**ZIP1 Zinc transporter ZIP1 in Plasmodium falciparum**

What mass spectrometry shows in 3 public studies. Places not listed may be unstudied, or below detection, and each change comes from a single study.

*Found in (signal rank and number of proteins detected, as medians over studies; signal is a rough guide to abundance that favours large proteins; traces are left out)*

- cultured cells — #2300 of 3500 (1 study)
- asexual blood stage (Plasmodium falciparum with Homo sapiens) — #3800 of 5900 (1 study)

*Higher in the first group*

- Plasmodium falciparum IGP2 gametocytes in cultured human red blood cells | DPL deletion vs wild type, day 9 | 2.1-fold (n=4)